## EEA1 (Early endosome antigen 1) in Chlorocebus sabaeus [A0A0D9QUQ1]

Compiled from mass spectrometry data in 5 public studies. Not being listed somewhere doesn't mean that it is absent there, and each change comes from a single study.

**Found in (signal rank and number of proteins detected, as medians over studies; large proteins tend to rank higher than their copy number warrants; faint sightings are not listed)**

* Vero E6 cells	#1200 of 5100 (2 studies, 340 to 2100)
* Vero E6 cells (Chlorocebus sabaeus with Severe acute respiratory syndrome coronavirus 2)	#1200 of 4300 (4 studies, 270 to 1700)
* COS-7 cells	#3300 of 7900 (1 study)